**RAC3 (Rac-like GTP-binding protein 3), Oryza sativa**

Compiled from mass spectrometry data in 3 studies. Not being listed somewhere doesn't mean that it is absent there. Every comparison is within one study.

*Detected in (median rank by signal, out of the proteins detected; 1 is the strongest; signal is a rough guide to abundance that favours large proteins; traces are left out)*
- leaf | no. 3700 of 7000 (2 studies, 3500 to 3900)
- seed | no. 3900 of 6000 (1 study)

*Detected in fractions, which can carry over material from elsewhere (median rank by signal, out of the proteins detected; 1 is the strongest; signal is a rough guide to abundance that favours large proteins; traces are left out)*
- leaf sheath, plasma membrane | no. 550 of 1900 (1 study)